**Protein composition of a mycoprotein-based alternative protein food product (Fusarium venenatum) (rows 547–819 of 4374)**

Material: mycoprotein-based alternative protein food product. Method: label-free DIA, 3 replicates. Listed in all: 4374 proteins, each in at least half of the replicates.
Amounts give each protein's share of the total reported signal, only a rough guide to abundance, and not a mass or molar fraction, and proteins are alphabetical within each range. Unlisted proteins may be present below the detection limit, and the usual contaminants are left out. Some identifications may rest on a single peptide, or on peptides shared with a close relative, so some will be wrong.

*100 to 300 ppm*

| id | protein name |
| --- | --- |
| A0A0G3FGV3 | Histone H3 |
| A0A2L2SND1 | NADH-ubiquinone oxidoreductase 14.8 kDa subunit |
| A0A2L2SNS4 | Vacuolar protein sorting-associated protein 1 |
| A0A2L2SNW5 | Ribosome-interacting GTPase 1 |
| A0A2L2SNX2 | SGNH hydrolase-type esterase domain-containing protein |
| A0A2L2SPP9 | MICOS complex subunit MIC10 |
| A0A2L2SPR9 | Biotin carboxylase |
| A0A2L2SQ13 | proteasome endopeptidase complex |
| A0A2L2SQ46 | Coatomer subunit alpha |
| A0A2L2SQA2 | Reticulon-like protein |
| A0A2L2SQQ5 | H/ACA ribonucleoprotein complex subunit CBF5 |
| A0A2L2SQW3 | FAD-binding PCMH-type domain-containing protein |
| A0A2L2SQW6 | NADH dehydrogenase [ubiquinone] 1 beta subcomplex subunit 11, mitochondrial |
| A0A2L2SQX7 | hydroxyacylglutathione hydrolase |
| A0A2L2SR64 | Thioredoxin domain-containing protein |
| A0A2L2SRC1 | Transcription elongation factor SPT5 |
| A0A2L2SRT5 | PLCXc domain-containing protein |
| A0A2L2SS13 | Succinate dehydrogenase cytochrome b subunit |
| A0A2L2SS18 | Ribosomal_L4 domain-containing protein |
| A0A2L2SSD5 | CTP synthase |
| A0A2L2SSJ4 | NADH dehydrogenase [ubiquinone] 1 beta subcomplex subunit 9 |
| A0A2L2SSU6 | Ribosomal protein L6 alpha-beta domain-containing protein |
| A0A2L2ST03 | T-complex protein 1 subunit epsilon |
| A0A2L2ST20 | NADH:flavin oxidoreductase/NADH oxidase N-terminal domain-containing protein |
| A0A2L2STD7 | Pre-rRNA-processing protein RIX1 |
| A0A2L2STD8 | Importin N-terminal domain-containing protein |
| A0A2L2STG9 | Formyl transferase N-terminal domain-containing protein |
| A0A2L2STP9 | Phosphoadenosine phosphosulphate reductase domain-containing protein |
| A0A2L2STR2 | AMP-dependent synthetase/ligase domain-containing protein |
| A0A2L2STX6 | Riboflavin kinase |
| A0A2L2SU02 | eRF1 domain-containing protein |
| A0A2L2SU72 | Glucose-repressible gene protein |
| A0A2L2SUL0 | Actin-related protein 2/3 complex subunit 4 |
| A0A2L2SUX1 | 1-(5-phosphoribosyl)-5-[(5-phosphoribosylamino)methylideneamino] imidazole-4-carboxamide isomerase |
| A0A2L2SUY2 | Protein kinase domain-containing protein |
| A0A2L2SV72 | Protein trm-112 |
| A0A2L2SVA2 | Uracil phosphoribosyltransferase |
| A0A2L2SVE7 | TauD/TfdA-like domain-containing protein |
| A0A2L2SVN1 | alanine transaminase |
| A0A2L2SVQ4 | Mitochondrial import inner membrane translocase subunit TIM16 |
| A0A2L2SW04 | F-actin-capping protein subunit alpha |
| A0A2L2SWL6 | Protein kinase domain-containing protein |
| A0A2L2SWP3 | Dihydroorotate dehydrogenase domain-containing protein |
| A0A2L2SWS6 | Mitochondrial carnitine carrier |
| A0A2L2SWV8 | 3-isopropylmalate dehydratase |
| A0A2L2SWY4 | carbamoyl-phosphate synthase (glutamine-hydrolyzing) |
| A0A2L2SX59 | Zinc-binding domain-containing protein |
| A0A2L2SXK0 | UBC core domain-containing protein |
| A0A2L2SXK5 | fructose-bisphosphatase |
| A0A2L2SXV0 | CS domain-containing protein |
| A0A2L2SYB1 | Large ribosomal subunit protein mL38 |
| A0A2L2SZ50 | (2E,6E)-farnesyl diphosphate synthase |
| A0A2L2SZ65 | Proteasome subunit beta |
| A0A2L2SZ79 | Glycogen [starch] synthase |
| A0A2L2SZC5 | Protein kinase domain-containing protein |
| A0A2L2SZU9 | Thioredoxin |
| A0A2L2SZX0 | NET domain-containing protein |
| A0A2L2SZZ8 | Enoyl reductase (ER) domain-containing protein |
| A0A2L2T0A1 | Mitochondrial import inner membrane translocase subunit |
| A0A2L2T0J9 | NADH-quinone oxidoreductase subunit D domain-containing protein |
| A0A2L2T0L6 | NADH-ubiquinone oxidoreductase 17.8 kDa subunit |
| A0A2L2T0R6 | Protein YOP1 |
| A0A2L2T133 | glutamate--tRNA ligase |
| A0A2L2T1C1 | DNA-directed RNA polymerase RBP11-like dimerisation domain-containing protein |
| A0A2L2T1L6 | E3 ubiquitin ligase complex SCF subunit |
| A0A2L2T1N7 | peptide-methionine (S)-S-oxide reductase |
| A0A2L2T1P3 | NADH-cytochrome b5 reductase |
| A0A2L2T1Z9 | Arp2/3 complex 34 kDa subunit |
| A0A2L2T214 | Manganese/iron superoxide dismutase C-terminal domain-containing protein |
| A0A2L2T2G4 | Thioredoxin domain-containing protein |
| A0A2L2T2L4 | Methyltransf_25 domain-containing protein |
| A0A2L2T2N9 | PCI domain-containing protein |
| A0A2L2T2P5 | Ribosomal_L5_C domain-containing protein |
| A0A2L2T2Q3 | Pci domain-containing protein |
| A0A2L2T2R8 | AAA+ ATPase domain-containing protein |
| A0A2L2T2T2 | CORD and CS domain protein |
| A0A2L2T2T6 | Carbamoyl-phosphate synthase arginine-specific large chain |
| A0A2L2T385 | Prefoldin subunit 1 |
| A0A2L2T392 | Methionine aminopeptidase |
| A0A2L2T3J3 | S5 DRBM domain-containing protein |
| A0A2L2T3J6 | ribose-phosphate diphosphokinase |
| A0A2L2T3N0 | DUF3835 domain-containing protein |
| A0A2L2T3T4 | Het-C-domain-containing protein |
| A0A2L2T3T7 | Aminopeptidase P N-terminal domain-containing protein |
| A0A2L2T464 | Ribosome recycling factor domain-containing protein |
| A0A2L2T4J6 | Nitroreductase domain-containing protein |
| A0A2L2T4J8 | DJ-1/PfpI domain-containing protein |
| A0A2L2T4Q2 | Dipeptidyl peptidase 3 |
| A0A2L2T4R5 | Translation machinery-associated protein 20 |
| A0A2L2T519 | AAA+ ATPase domain-containing protein |
| A0A2L2T5B5 | Ribonuclease II/R domain-containing protein |
| A0A2L2T5B6 | Peroxidase |
| A0A2L2T5I4 | PCI domain-containing protein |
| A0A2L2T5P7 | Cytochrome b5 heme-binding domain-containing protein |
| A0A2L2T5Z2 | NADH dehydrogenase [ubiquinone] flavoprotein 1, mitochondrial |
| A0A2L2T668 | Thioredoxin domain-containing protein |
| A0A2L2T6D9 | AAA+ ATPase domain-containing protein |
| A0A2L2T6P3 | 26S proteasome regulatory subunit RPN2 |
| A0A2L2T6U1 | CBS domain-containing protein |
| A0A2L2T7E7 | cAMP-dependent protein kinase regulatory subunit |
| A0A2L2T7L0 | Importin N-terminal domain-containing protein |
| A0A2L2T7N3 | Protein transport protein SEC23 |
| A0A2L2T7R9 | Eukaryotic translation initiation factor 5B |
| A0A2L2T7X2 | Ribosomal_L17 domain-containing protein |
| A0A2L2T864 | J domain-containing protein |
| A0A2L2T890 | Multiprotein-bridging factor 1 |
| A0A2L2T8D2 | DPBB_1 domain-containing protein |
| A0A2L2T8F6 | Aminopeptidase |
| A0A2L2T8F7 | Carbohydrate kinase PfkB domain-containing protein |
| A0A2L2T8H4 | Glycine cleavage system P protein |
| A0A2L2T8N3 | V-type proton ATPase subunit F |
| A0A2L2T8N7 | Ran GTPase activating protein 1 |
| A0A2L2T8N9 | dihydroorotase |
| A0A2L2T8X0 | ATP-grasp domain-containing protein |
| A0A2L2T902 | Glycylpeptide N-tetradecanoyltransferase |
| A0A2L2T912 | Diphosphomevalonate decarboxylase |
| A0A2L2T936 | J domain-containing protein |
| A0A2L2T965 | Adenylosuccinate synthetase |
| A0A2L2T984 | Mitochondrial import inner membrane translocase subunit |
| A0A2L2T9B9 | Band 7 domain-containing protein |
| A0A2L2T9H3 | MACPF domain-containing protein |
| A0A2L2T9Y8 | LysM domain-containing protein |
| A0A2L2TA08 | 60S ribosomal protein L35 |
| A0A2L2TA28 | Phosphoribosylaminoimidazole carboxylase |
| A0A2L2TAD4 | Aminomethyltransferase |
| A0A2L2TAE4 | WD_REPEATS_REGION domain-containing protein |
| A0A2L2TAN5 | threonine--tRNA ligase |
| A0A2L2TAN6 | arginine--tRNA ligase |
| A0A2L2TB04 | Uroporphyrinogen decarboxylase |
| A0A2L2TB13 | VOC domain-containing protein |
| A0A2L2TB59 | Homoserine kinase |
| A0A2L2TBC6 | NAD-dependent epimerase/dehydratase domain-containing protein |
| A0A2L2TBD5 | Phospho-2-dehydro-3-deoxyheptonate aldolase |
| A0A2L2TBE7 | AB hydrolase-1 domain-containing protein |
| A0A2L2TBI0 | Ribosome biogenesis protein C8F11.04 |
| A0A2L2TBL1 | Glutamine amidotransferase domain-containing protein |
| A0A2L2TBM7 | Uncharacterized protein |
| A0A2L2TC17 | Clathrin heavy chain |
| A0A2L2TC31 | H(+)-transporting two-sector ATPase |
| A0A2L2TCE5 | KOW domain-containing protein |
| A0A2L2TCF8 | Large ribosomal subunit protein mL67 |
| A0A2L2TCJ7 | ABC transporter domain-containing protein |
| A0A2L2TCK6 | Coatomer subunit delta |
| A0A2L2TCM0 | Protein phosphatase PP2A regulatory subunit A |
| A0A2L2TCU1 | Proteasome subunit alpha type |
| A0A2L2TD66 | TPR_REGION domain-containing protein |
| A0A2L2TD99 | CoA-binding domain-containing protein |
| A0A2L2TDS2 | Cyclin-dependent kinases regulatory subunit |
| A0A2L2TDY0 | ADF-H domain-containing protein |
| A0A2L2TE18 | Dolichol-phosphate mannosyltransferase subunit 1 |
| A0A2L2TE60 | Glycerol-3-phosphate dehydrogenase |
| A0A2L2TE64 | Pyruvate carboxyltransferase domain-containing protein |
| A0A2L2TET1 | Multifunctional tryptophan biosynthesis protein |
| A0A2L2TF13 | Histone-binding protein RBBP4 N-terminal domain-containing protein |
| A0A2L2TF75 | Methylenetetrahydrofolate dehydrogenase |
| A0A2L2TFB2 | Ca3427-like PBP 2 domain-containing protein |
| A0A2L2TFC5 | Calponin-homology (CH) domain-containing protein |
| A0A2L2TFH4 | ACB domain-containing protein |
| A0A2L2TFT2 | Translation initiation factor RLI1 |
| A0A2L2TFV2 | Proteasome subunit alpha type |
| A0A2L2TG13 | ABC transporter domain-containing protein |
| A0A2L2TG70 | phosphoserine transaminase |
| A0A2L2TGA1 | Small nuclear ribonucleoprotein G |
| A0A2L2TGB4 | Uncharacterized protein |
| A0A2L2TGE3 | Coatomer subunit epsilon |
| A0A2L2TGM0 | Glucan endo-1,3-beta-glucosidase eglC |
| A0A2L2TGU1 | Cytochrome b5 heme-binding domain-containing protein |
| A0A2L2TGU8 | NADH-ubiquinone oxidoreductase 21.3 kDa subunit |
| A0A2L2TGX8 | Enoyl reductase (ER) domain-containing protein |
| A0A2L2TH00 | Mandelate racemase/muconate lactonizing enzyme C-terminal domain-containing protein |
| A0A2L2THJ3 | Small nuclear ribonucleoprotein Sm D3 |
| A0A2L2THM8 | biotin synthase |
| A0A2L2THN9 | Translation initiation factor eIF4E |
| A0A2L2THR7 | Asl1-like glycosyl hydrolase catalytic domain-containing protein |
| A0A2L2THS5 | Alpha-aminoadipate reductase |
| A0A2L2TI23 | Glycine cleavage system H protein |
| A0A2L2TIF4 | N-acetyltransferase domain-containing protein |
| A0A2L2TIJ1 | Protein transport protein SEC31 |
| A0A2L2TIJ3 | Histone chaperone domain-containing protein |
| A0A2L2TIM4 | TNFR-Cys domain-containing protein |
| A0A2L2TIX4 | Aminotransferase class I/classII domain-containing protein |
| A0A2L2TJ43 | Uncharacterized protein |
| A0A2L2TJ53 | coproporphyrinogen oxidase |
| A0A2L2TJ59 | C3H1-type domain-containing protein |
| A0A2L2TJI4 | 40S ribosomal protein S26 |
| A0A2L2TJS6 | Uncharacterized protein |
| A0A2L2TJY2 | Ribosomal protein S7 domain-containing protein |
| A0A2L2TK62 | LSM domain-containing protein |
| A0A2L2TK76 | UBC core domain-containing protein |
| A0A2L2TKH2 | HMG box domain-containing protein |
| A0A2L2TKJ1 | F-actin-capping protein subunit beta |
| A0A2L2TKR3 | HTH La-type RNA-binding domain-containing protein |
| A0A2L2TKT1 | Enoyl reductase (ER) domain-containing protein |
| A0A2L2TKY2 | Sm protein F |
| A0A2L2TLN7 | Peroxidase |
| A0A2L2TMB3 | Beta-flanking protein |
| A0A2L2TMI0 | RNase III domain-containing protein |
| A0A2L2TMK2 | 3-hydroxyacyl-CoA dehydrogenase type-2 |
| A0A2L2TML8 | Ribosomal protein S24/S35 mitochondrial conserved domain-containing protein |
| A0A2L2TMM6 | Translation initiation factor IF2/IF5 domain-containing protein |
| A0A2L2TMM7 | Serine hydroxymethyltransferase |
| A0A2L2TN49 | Large ribosomal subunit protein mL54 |
| A0A2L2TN63 | Clp R domain-containing protein |
| A0A2L2TNF8 | Ribosomal protein L7Ae/L30e/S12e/Gadd45 domain-containing protein |
| A0A2L2TNK7 | GMP synthase [glutamine-hydrolyzing] |
| A0A2L2TNN2 | Proteasome subunit beta |
| A0A2L2TP53 | Sorting nexin-3 |
| A0A2L2TP83 | Sterol 24-C-methyltransferase |
| A0A2L2TPD6 | Coatomer subunit beta |
| A0A2L2TPT4 | FAD/NAD(P)-binding domain-containing protein |
| A0A2L2TQP9 | Actin-related protein 2 |
| A0A2L2TQS5 | 1,3-beta-glucanosyltransferase |
| A0A2L2TRL5 | phenylalanine--tRNA ligase |
| A0A2L2TRT8 | Transcriptional repressor Tup1 N-terminal domain-containing protein |
| A0A2L2TS67 | EH domain-containing protein |
| A0A2L2TSE6 | Small nuclear ribonucleoprotein Sm D1 |
| A0A2L2TSH8 | ArsA/GET3 Anion-transporting ATPase-like domain-containing protein |
| A0A2L2TSK3 | acetyl-CoA C-acetyltransferase |
| A0A2L2TSP7 | 1,4-alpha-glucan-branching enzyme |
| A0A2L2TSS1 | ATP-dependent RNA helicase FAL1 |
| A0A2L2TSS9 | AAA+ ATPase domain-containing protein |
| A0A2L2TSZ0 | Proteasome subunit beta |
| A0A2L2TT43 | Septin-type G domain-containing protein |
| A0A2L2TT50 | Peptidyl-tRNA hydrolase |
| A0A2L2TT52 | Aconitate hydratase, mitochondrial |
| A0A2L2TT90 | Proteasome alpha-type subunits domain-containing protein |
| A0A2L2TT92 | Arginine biosynthesis bifunctional protein ArgJ, mitochondrial |
| A0A2L2TTE9 | Proteasome alpha-type subunits domain-containing protein |
| A0A2L2TTP1 | Mitochondrial fission process protein 1 |
| A0A2L2TTU9 | Pru domain-containing protein |
| A0A2L2TTZ1 | Synaptobrevin homolog YKT6 |
| A0A2L2TUA0 | NADH-ubiquinone oxidoreductase 9.5 kDa subunit |
| A0A2L2TUF5 | Aminotransferase class V domain-containing protein |
| A0A2L2TUY6 | LSM domain-containing protein |
| A0A2L2TV22 | Coatomer subunit zeta |
| A0A2L2TV95 | Actin-related protein 2/3 complex subunit |
| A0A2L2TVJ4 | Ornithine carbamoyltransferase, mitochondrial |
| A0A2L2TVK7 | Succinate dehydrogenase [ubiquinone] cytochrome b small subunit |
| A0A2L2TVP7 | Eukaryotic translation initiation factor 2A |
| A0A2L2TVR7 | Gluconate 5-dehydrogenase |
| A0A2L2TVY1 | Mitochondrial ribosomal protein subunit domain-containing protein |
| A0A2L2TW11 | Peptidase A1 domain-containing protein |
| A0A2L2TX59 | Cupin_2 domain-containing protein |
| A0A2L2TX86 | S1 motif domain-containing protein |
| A0A2L2TX93 | Eukaryotic translation initiation factor 3 subunit L |
| A0A2L2TXE5 | Coatomer subunit beta' |
| A0A2L2TYX8 | Homoaconitase, mitochondrial |
| A0A2L2TZ72 | glutamine--tRNA ligase |
| A0A2L2TZL3 | Tim44-like domain-containing protein |
| A0A2L2TZN2 | Ribosomal protein YmL11, mitochondrial |
| A0A2L2TZN7 | RRM domain-containing protein |
| A0A2L2U039 | ATP-dependent RNA helicase DBP5 |
| A0A2L2U1D6 | Glutathione reductase |
| A0A2L2U1Q0 | CCT-beta |
| A0A2L2U2E6 | Ribosomal_L11_N domain-containing protein |
| A0A2L2U2T8 | Mannose-1-phosphate guanyltransferase |
| A0A2L2U2U0 | Autophagy-related protein |
| A0A2L2U2V0 | BRO1 domain-containing protein |
| A0A2L2U2W1 | Mitochondrial fission 1 protein |
| A0A2L2U2Z1 | RRM domain-containing protein |
| A0A2L2U300 | Actin-related protein 3 |
| A0A2L2U3R4 | leucine--tRNA ligase |
| A0A2L2U4F9 | Phosducin thioredoxin-like domain-containing protein |
| A0A2L2U4I7 | Ribosomal protein YMR-31 |
| A0A2L2U4K4 | ATP-dependent RNA helicase DHH1 |
| A0A2L2U5C9 | Glucoamylase |
| ALA1 | Alanine--tRNA ligase |
| CLU1 | Clustered mitochondria protein homolog |
| EFM5 | Protein-lysine N-methyltransferase EFM5 |
| HCR1 | Eukaryotic translation initiation factor 3 subunit J |
| LSM3 | U6 snRNA-associated Sm-like protein LSm3 |
| LSM8 | U6 snRNA-associated Sm-like protein LSm8 |
| MRI1 | Methylthioribose-1-phosphate isomerase |